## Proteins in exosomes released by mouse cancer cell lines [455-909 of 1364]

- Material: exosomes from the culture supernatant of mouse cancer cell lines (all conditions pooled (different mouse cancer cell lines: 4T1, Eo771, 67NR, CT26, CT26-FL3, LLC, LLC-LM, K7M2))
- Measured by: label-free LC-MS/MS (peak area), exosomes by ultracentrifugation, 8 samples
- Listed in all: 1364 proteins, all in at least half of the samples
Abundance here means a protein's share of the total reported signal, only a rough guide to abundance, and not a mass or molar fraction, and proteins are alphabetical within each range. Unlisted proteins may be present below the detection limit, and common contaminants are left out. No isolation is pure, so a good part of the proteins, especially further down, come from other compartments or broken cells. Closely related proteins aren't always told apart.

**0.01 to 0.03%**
symbol	accession	annotated in
Aars1	Q8BGQ7	cytoplasm and nucleus
Abcb1a	P21447	cell membrane and apical cell membrane
Abcb1b	P06795	cell membrane and apical cell membrane
Abi1	B7ZCU2	
Ace	P09470	cell membrane and cytoplasm
Acp1	Q9D358	cytoplasm
Acsl3	E9PUC2	
Acsl4	Q9QUJ7	mitochondrion and peroxisome
Actr1a	P61164	cytoplasm and cytoskeleton
Actr1b	Q8R5C5	cytoplasm and cytoskeleton
Actr3b	Q641P0	cytoplasm and cytoskeleton
Adam10	O35598	cell membrane and Golgi
Adsl	P54822	
Agl	F8VPN4	
Ak1	Q9R0Y5	cytoplasm
Akr1c20	Q8VC77	
Akr1c6	P70694	
Aldh16a1	A0A0R4IZZ0	
Aldh1a1	P24549	cytoplasm and cytosol
Aldh1a7	O35945	cytoplasm
Aldh8a1	Q8BH00	cytoplasm
Ano6	Q6P9J9	cell membrane
Ap1b1	O35643	cytoplasmic vesicle and clathrin-coated vesicle membrane
Ap2b1	Q9DBG3	cell membrane and membrane
Arpc1a	Q9R0Q6	cytoplasm and cytoskeleton
Arpc1b	Q9WV32	cytoplasm and cytoskeleton
Arpc2	Q9CVB6	cytoplasm and cytoskeleton
Arpc3	Q9JM76	cytoplasm and cytoskeleton
Arpc5	Q9CPW4	cytoplasm and cytoskeleton
Arrdc1	Q99KN1	cell membrane
Asns	Q61024	
Atp2b2	S4R1C4	
Atp2b3	Q8C048	
Atp2b4	Q6Q477	membrane and cell projection
Atp6v1a	P50516	cytoplasm and cytosol
B2m	P01887	secreted
B4gat1	Q8BWP8	Golgi
Baiap2	B1AZ46	
Bgn	P28653	secreted and extracellular space
Bhmt	O35490	cytoplasm and cytosol
Bhmt2	Q91WS4	
Blvrb	Q923D2	cytoplasm
Bpgm	P15327	
Brd9	A0A1Y7VJ63	
Brox	Q8K2Q7	nucleus
Btk	P35991	cytoplasm and cell membrane
Bzw1	Q9CQC6	
Ca3	P16015	cytoplasm
Calr	P14211	endoplasmic reticulum and cytoplasm
Cand1	Q6ZQ38	cytoplasm and nucleus
Canx	P35564	endoplasmic reticulum and mitochondrion
Capza2	P47754	
Capzb	A2AMW0	
Casp6	O08738	cytoplasm and nucleus
Cat	P24270	peroxisome
Cct6b	Q61390	cytoplasm
Cd151	O35566	cell membrane
Cd34	Q64314	membrane
Cdk1	P11440	nucleus and cytoplasm
Cep55	Q8BT07	cytoplasm and cytoskeleton
Chmp2a	Q9DB34	late endosome membrane and cytoplasm
Ckb	Q04447	cytoplasm and cytosol
Ckm	P07310	cytoplasm
Cldn25	E0CY66	
Clic5	Q8BXK9	Golgi and cytoplasm
Clta	B1AWE0	
Cntn1	P12960	cell membrane
Col15a1	A2AJY7	
Col18a1	E9QPX1	
Col6a2	Q02788	secreted and extracellular space
Colec10	Q8CF98	secreted and Golgi
Coro1b	Q9WUM3	cytoplasm and cytoskeleton
Cpne1	Q8C166	nucleus and cytoplasm
Cpne3	Q8BT60	nucleus and cytoplasm
Cse1l	Q9ERK4	cytoplasm and nucleus
Ctnna1	P26231	cytoplasm and cytoskeleton
Ctnnb1	Q02248	cytoplasm and nucleus
Ctnnd1	E9Q8Z5	
Dars1	Q922B2	cytoplasm
Ddx39a	Q8VDW0	nucleus and cytoplasm
Ddx39b	Q9Z1N5	nucleus and cytoplasm
Ddx3x	Q62167	cell membrane and nucleus
Ddx3y	Q62095	cytoplasm and nucleus
Des	P31001	cytoplasm and myofibril
Dhfr	P00375	mitochondrion and cytoplasm
Dlg1	H7BWY4	
Dnm1	A0A0J9YUN4	
Dnm2	Q3T9X3	
Dpp3	Q99KK7	cytoplasm and cytosol
Dpysl2	O08553	cytoplasm and cytosol
Dysf	E9QL12	
Eef1d	F6ZFU0	
Eftud2	O08810	nucleus
Eif2s3x	Q9Z0N1	cytoplasm and cytosol
Eif3f	Q9DCH4	cytoplasm
Eif4e	P63073	cytoplasm and p-body
Eloc	P83940	nucleus
Eml2	Q7TNG5	cytoplasm and cytoskeleton
Epb4.1l1	A2AUK5	
Epb41	P48193	nucleus and cytoplasm
Epb41l3	D0VYV6	
Ephx1	Q9D379	microsome membrane and endoplasmic reticulum
Eprs1	Q8CGC7	cytoplasm and cytosol
F13a1	Q8BH61	cytoplasm and secreted
Fat1	F2Z4A3	
Fermt2	Q8CIB5	cytoplasm and cell cortex
Fermt3	Q8K1B8	cell projection and podosome
Fkbp1a	P26883	cytoplasm and cytosol
Fkbp4	P30416	cytoplasm and cytosol
Fmnl2	F8VPR2	
Fmnl3	Q6ZPF4	cytoplasm and cell membrane
Fmod	P50608	secreted and extracellular space
G6pdx	Q00612	cytoplasm and cytosol
Ganab	Q8BHN3	endoplasmic reticulum and Golgi
Gars1	Q9CZD3	cytoplasm and mitochondrion
Gfap	P03995	cytoplasm
Gfpt1	P47856	
Glo1	Q9CPU0	
Glod4	Q9CPV4	mitochondrion
Gna11	P21278	cell membrane and cytoplasm
Gnaq	P21279	cell membrane and Golgi
Gne	Q91WG8	cytoplasm and cytosol
Gng12	A0A0N4SVT3	
Golga7	Q91W53	Golgi
Gpc1	Q9QZF2	cell membrane and endosome
Gsta4	P24472	cytoplasm
Gstm1	P10649	cytoplasm
Gstm2	P15626	cytoplasm
Gstm4	Q8R5I6	cytoplasm
Gstm5	P48774	cytoplasm
Gstm7	Q80W21	cytoplasm
Gsto1	O09131	cytoplasm and cytosol
Hnrnpa0	Q9CX86	nucleus
Hnrnpa1	P49312	nucleus and cytoplasm
Hnrnpa2b1	O88569	nucleus and nucleoplasm
Hnrnpa3	A2AL12	
Hnrnpk	P61979	cytoplasm and nucleus
Hnrnpu	Q8VEK3	nucleus and chromosome
Hpd	P49429	cytoplasm and endoplasmic reticulum
Hspa13	Q8BM72	microsome and endoplasmic reticulum
Hspa4	Q3U2G2	
Hspa4l	P48722	cytoplasm and nucleus
Hspa9	P38647	mitochondrion and nucleus
Hspd1	P63038	mitochondrion
Hsph1	Q61699	cytoplasm and nucleus
Idh1	O88844	cytoplasm and cytosol
Impdh2	P24547	cytoplasm and nucleus
Ipo7	Q9EPL8	cytoplasm and nucleus
Iqgap2	Q3UQ44	
Iqgap3	F8VQ29	
Itgav	P43406	cell membrane and cell junction
Itm2b	O89051	Golgi and cell membrane
Jup	Q02257	cell junction and adherens junction
Kif23	E9Q5G3	nucleus and cytoplasm
Krt19	P19001	
Krt8	P11679	cytoplasm and nucleus
Lamp1	P11438	lysosome and endosome membrane
Lamp2	P17047	lysosome and endosome membrane
Lars1	Q8BMJ2	cytoplasm
Lcat	P16301	secreted
Lcp1	Q61233	cytoplasm and cytoskeleton
Lgals3	P16110	cytoplasm and nucleus
Lims1	E9QP62	
Lin7a	Q8JZS0	cell membrane and basolateral cell membrane
Lin7c	O88952	cell membrane and basolateral cell membrane
Lyn	P25911	cell membrane and nucleus
Lypla1	P97823	cytoplasm and cell membrane
Macroh2a1	Q9QZQ8	nucleus and chromosome
Macroh2a2	Q8CCK0	nucleus and chromosome
Mapre2	D3YYK8	
Marcksl1	P28667	cytoplasm and cytoskeleton
Masp1	P98064	secreted
Masp2	Q91WP0	secreted
Mat2a	Q3THS6	
Mdh1	P14152	cytoplasm and cytosol
Mdh2	P08249	mitochondrion
Me1	P06801	cytoplasm
Mob1b	Q8BPB0	cytoplasm and nucleus
Mpp1	P70290	cell membrane and cell projection
Mrc2	Q64449	membrane
Mtpn	P62774	cytoplasm and nucleus
Mvb12a	Q78HU3	cytoplasm and cytoskeleton
Myo9b	E9PZW8	
Nans	Q99J77	cytoplasm
Nap1l4	Q78ZA7	nucleus and cytoplasm
Napa	Q9DB05	cell membrane
Nars1	Q8BP47	cytoplasm
Nckap1	P28660	cell membrane and cell projection
Ncl	P09405	nucleus and nucleolus
Nedd4	P46935	cytoplasm and nucleus
Nedd4l	A0A494B953	
Niban1	Q3UW53	cytoplasm and membrane
Npm1	Q61937	nucleus and nucleolus
Nrp2	O35375	membrane
Nutf2	P61971	cytoplasm and cytosol
Ola1	Q9CZ30	cytoplasm and nucleus
Otub1	Q7TQI3	cytoplasm
P4hb	P09103	endoplasmic reticulum and melanosome
Pa2g4	P50580	cytoplasm and nucleus
Pacsin2	Q9WVE8	cytoplasm and cytoskeleton
Pafah1b2	Q61206	cytoplasm
Paics	Q9DCL9	
Pals2	Q9JLB0	membrane
Park7	Q99LX0	cell membrane and cytoplasm
Parva	Q3UF75	
Parvb	Q9ES46	cell junction and focal adhesion
Pdgfrb	P05622	cell membrane and cytoplasmic vesicle
Pdia6	Q922R8	endoplasmic reticulum and cell membrane
Pepd	Q11136	
Pfkl	P12382	cytoplasm
Pfkp	Q9WUA3	cytoplasm
Pgam2	O70250	
Pls1	Q3V0K9	cytoplasm and cell projection
Pls3	A0A1C7CYV0	
Plscr1	Q9JJ00	cell membrane and nucleus
Pnp	P23492	cytoplasm
Ppa1	Q9D819	cytoplasm
Ppib	P24369	endoplasmic reticulum and melanosome
Ppid	Q9CR16	cytoplasm and nucleus
Prdx5	P99029	mitochondrion and cytoplasm
Prep	Q9QUR6	cytoplasm
Prkaca	P05132	cytoplasm and cell membrane
Prkacb	P68181	cytoplasm and cell membrane
Prkar1a	Q9DBC7	cell membrane
Prps1l1	Q8C5R8	
Prps1l3	G3UXL2	
Prps2	Q9CS42	
Psap	E9PZ00	
Psma5	Q9Z2U1	cytoplasm and nucleus
Psma6	Q9QUM9	cytoplasm and nucleus
Psma7	Q9Z2U0	cytoplasm and nucleus
Psmc1	P62192	cytoplasm and nucleus
Psmc2	P46471	cytoplasm
Psmc3	O88685	cytoplasm and nucleus
Psmc4	P54775	cytoplasm and nucleus
Psmc5	P62196	cytoplasm and nucleus
Psmc6	P62334	cytoplasm and nucleus
Psmd11	Q8BG32	
Psmd12	Q9D8W5	
Psmd13	Q9WVJ2	
Psmd2	Q8VDM4	
Psmd3	P14685	
Psmd8	Q9CPS5	
Ptbp1	P17225	nucleus
Ptk7	Q8BKG3	membrane and cell junction
Pvr	Q8K094	
Rab18	P35293	endoplasmic reticulum and Golgi
Rab21	P35282	endoplasmic reticulum and Golgi
Rab22a	P35285	endosome membrane and cell membrane
Rab2a	P53994	endoplasmic reticulum and melanosome
Rab2b	P59279	cell membrane and endoplasmic reticulum
Rab31	Q3TXV4	
Rab34	Q0PD20	
Rala	P63321	cell membrane and cleavage furrow
Ranbp1	P34022	
Rars1	Q9D0I9	cytoplasm and cytosol
Rbp1	Q00915	cytoplasm and lipid droplet
Rhoq	Q8R527	cytoplasm and cell membrane
Rpl10a	A0A3B2WBL1	
Rpl12	P35979	cytoplasm
Rpl19	A2A547	
Rpl22	P67984	cytoplasm
Rpl23	P62830	cytoplasm
Rpl23a	P62751	cytoplasm and nucleus
Rpl26	P61255	cytoplasm
Rpl30	P62889	cytoplasm
Rpl31	P62900	cytoplasm
Rpl32	P62911	cytoplasm
Rpl34	Q9D1R9	cytoplasm and cytosol
Rpl35	Q6ZWV7	cytoplasm
Rpl36	P47964	cytoplasm and cytosol
Rpl38	Q9JJI8	cytoplasm
Rpl8	P62918	cytoplasm
Rpl9	P51410	cytoplasm
Rps10	P63325	cytoplasm and nucleus
Rps11	P62281	cytoplasm and nucleus
Rps12	P63323	nucleus and nucleolus
Rps13	P62301	cytoplasm and nucleus
Rps14	P62264	cytoplasm and nucleus
Rps15a	P62245	cytoplasm and nucleus
Rps19	Q9CZX8	cytoplasm and nucleus
Rps20	P60867	cytoplasm
Rps24	P62849	cytoplasm and nucleus
Rps7	P62082	cytoplasm and cytoskeleton
Rras2	P62071	cell membrane and Golgi
Rrm1	P07742	cytoplasm
Rsu1	Q9D031	
Rtn3	Q9ES97	endoplasmic reticulum and Golgi
Ruvbl1	P60122	nucleus and nucleoplasm
Sar1a	Q99JZ4	
Sar1b	Q9CQC9	endoplasmic reticulum and Golgi
Sars1	P26638	cytoplasm and nucleus
Sdc4	O35988	membrane and secreted
Sept9	A2A6U3	
Septin2	P42208	cytoplasm and cytoskeleton
Serping1	P97290	secreted
Sh3gl1	Q62419	cytoplasm and early endosome membrane
Sh3gl2	Q62420	cytoplasm and membrane
Shmt1	P50431	cytoplasm
Slc1a4	O35874	membrane and melanosome
Slc25a31	Q3V132	mitochondrion and membrane
Slc25a4	P48962	mitochondrion and membrane
Slc25a5	P51881	mitochondrion and membrane
Slc39a10	Q6P5F6	cell membrane and apical cell membrane
Slc44a1	Q6X893	cell membrane and mitochondrion
Smpdl3b	P58242	secreted and cell membrane
Snx9	Q91VH2	cytoplasmic vesicle membrane and cell membrane
Sod1	P08228	cytoplasm and nucleus
Spnb4	Q91ZE6	
Sqstm1	Q64337	cytoplasmic vesicle and autophagosome
Src	Q80XU2	
Sri	Q6P069	cytoplasm and sarcoplasmic reticulum membrane
Srm	Q64674	
Stx4	P70452	cell membrane and cell projection
Stxbp3	Q60770	cytoplasm and cytosol
Sult1d1	Q3UZZ6	cytoplasm
Tagln3	Q9R1Q8	
Taldo1	Q93092	nucleus and cytoplasm
Tars1	Q9D0R2	cytoplasm
Tbc1d8b	A3KGB4	cytoplasm and cytosol
Tinagl1	H3BJ97	
Tnpo1	Q8BFY9	cytoplasm and nucleus
Tnpo2	Q99LG2	cytoplasm and nucleus
Tpm2	P58774	cytoplasm and cytoskeleton
Tpm4	Q6IRU2	cytoplasm and cytoskeleton
Tpp2	Q64514	cytoplasm and nucleus
Tspan14	Q8QZY6	cell membrane
Txndc17	Q9CQM5	cytoplasm
Ube2d3	A0A0G2JE32	
Ube2n	P61089	nucleus and cytoplasm
Ube2v1	Q9CZY3	nucleus
Ube2v2	Q9D2M8	
Ugp2	Q91ZJ5	cytoplasm
Vamp2	P63044	cytoplasmic vesicle and secretory vesicle
Vamp3	P63024	early endosome membrane and recycling endosome membrane
Vars1	Q9Z1Q9	
Vasn	Q9CZT5	membrane
Vasp	P70460	cytoplasm and cytoskeleton
Vcl	Q64727	cell membrane and cell junction
Vps28	Q9D1C8	cell membrane and late endosome membrane
Vps35	Q9EQH3	cytoplasm and membrane
Vps37b	Q8R0J7	late endosome membrane
Vps4a	Q8VEJ9	late endosome membrane and midbody
Vta1	Q9CR26	cytoplasm and endosome membrane
Wasf2	Q8BH43	cytoplasm and cytoskeleton
Xpnpep1	Q3UE92	
Ybx1	P62960	cytoplasm and nucleus

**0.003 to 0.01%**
symbol	protein id	annotated in
2610018G03Rik	A2AD84	
Abce1	P61222	cytoplasm and mitochondrion
Adss2	P46664	cytoplasm and mitochondrion
Ahnak2	F7DBB3	
Akr1b8	P45377	cytoplasm
Akr1c13	Q8VC28	
Ap2a2	P17427	cell membrane and membrane
Arl8b	A0A0N4SVB8	
Atp5f1b	P56480	mitochondrion
Atp6v0d1	P51863	membrane and lysosome
Bag5	Q8CI32	
C1ra	Q8CG16	secreted and cell surface
Cad	E9QAI5	
Capns1	O88456	cytoplasm and cell membrane
Casp3	P70677	cytoplasm
Chmp5	Q9D7S9	cytoplasm and cytosol
Cndp2	Q9D1A2	cytoplasm
Col6a3	E9PWQ3	
Comt	O88587	cytoplasm and cell membrane
Copg2	Q9QXK3	cytoplasm and cytosol
Cops2	P61202	cytoplasm and nucleus
Csnk2a1	Q60737	nucleus
Csnk2b	P67871	nucleus
Cyb5r3	Q9DCN2	endoplasmic reticulum and mitochondrion
Dbi	P31786	endoplasmic reticulum and Golgi
Ddx5	Q61656	nucleus and nucleolus
Dnm3	E9QLL2	
Eif1	P48024	cytoplasm
Eif2s1	Q6ZWX6	cytoplasm and stress granule
Eif2s3y	Q9Z0N2	
Eif3b	Q8JZQ9	cytoplasm and stress granule
Eif6	O55135	cytoplasm and nucleus
Etf1	Q8BWY3	cytoplasm
Ext2	P70428	Golgi and endoplasmic reticulum
Fdps	Q920E5	cytoplasm
Galnt7	Q80VA0	Golgi
Gart	Q64737	
Glrx3	Q9CQM9	cytoplasm and cytosol
Gmps	Q3THK7	cytoplasm and cytosol
Gng10	Q9CXP8	cell membrane
Hspe1	Q64433	mitochondrion
Iars1	Q8BU30	cytoplasm and cytosol
Ipo5	Q8BKC5	cytoplasm and nucleus
Kirrel1	Q80W68	cell membrane
Kpna2	P52293	cytoplasm and nucleus
Lamb1	P02469	secreted and extracellular space
Lamc1	F8VQJ3	
Lap3	Q9CPY7	cytoplasm
Man2a1	P27046	Golgi
Map1lc3a	Q91VR7	endomembrane system and cytoplasmic vesicle
Map2k1	P31938	cytoplasm and cytoskeleton
Map2k2	Q91YS7	
Map4k4	F8VPL5	
Marcks	P26645	cell membrane and cytoplasm
Mink1	Q9JM52	cytoplasm and postsynaptic density
Mllt4	E9Q852	
Mybbp1a	Q7TPV4	nucleus and nucleolus
Myo1b	E9QNH6	
Nat2	P50295	cytoplasm
Npepps	Q11011	cytoplasm and cytosol
Nrp1	P97333	mitochondrion and cell membrane
Oxsr1	Q6P9R2	cytoplasm
Pafah1b1	P63005	cytoplasm and cytoskeleton
Pafah1b3	Q61205	cytoplasm
Pfkm	P47857	cytoplasm and cell projection
Plxna1	P70206	cell membrane
Plxna4	Q80UG2	cell membrane
Por	P37040	endoplasmic reticulum
Ppfibp1	Q8C8U0	cytoplasm and cell cortex
Ppp2r2a	Q6P1F6	
Ppp2r2b	Q6ZWR4	cytoplasm and cytoskeleton
Ppp2r2d	Q925E7	cytoplasm
Prmt1	Q9JIF0	nucleus and nucleoplasm
Psma3	O70435	cytoplasm and nucleus
Psmd1	Q3TXS7	
Psmd5	Q8BJY1	
Psmd7	P26516	
Pttg1ip	Q8R143	cell membrane and cytoplasm
Pycr3	Q9DCC4	cytoplasm
Rab23	Q9D4I9	
Rheb	Q921J2	endomembrane system and lysosome
Rnh1	Q91VI7	cytoplasm and nucleus
Rnpep	Q8VCT3	secreted
Rps27	A0A0G2JDW7	
Rtcb	Q99LF4	nucleus and cytoplasm
Rtn4	Q99P72	endoplasmic reticulum and cell membrane
Scarb1	Q61009	cell membrane and membrane
Serpinb6	Q60854	cytoplasm
Slc12a2	P55012	basolateral cell membrane
Slc44a2	Q8BY89	cell membrane and mitochondrion
Slc4a7	E3UVT8	
Snap23	O09044	cell membrane and synapse
Snrpd1	P62315	cytoplasm and cytosol
Srgap1	Q91Z69	
Srgap2	Q91Z67	cell membrane and cell projection
Stat1	Q8C3V4	
Stk24	Q99KH8	cytoplasm and nucleus
Stk25	Q9Z2W1	cytoplasm and Golgi
Syncrip	A0A0R4J259	
Tnik	E0CZF8	
Uap1l1	Q3TW96	
Usp14	E9PYI8	
Usp5	Q3U4W8	
Vps25	Q9CQ80	cytoplasm and endosome membrane
Vps29	D3Z645	
Vps37c	Q8R105	late endosome membrane
Wars1	P32921	cytoplasm
Xpo1	Q6P5F9	cytoplasm and nucleus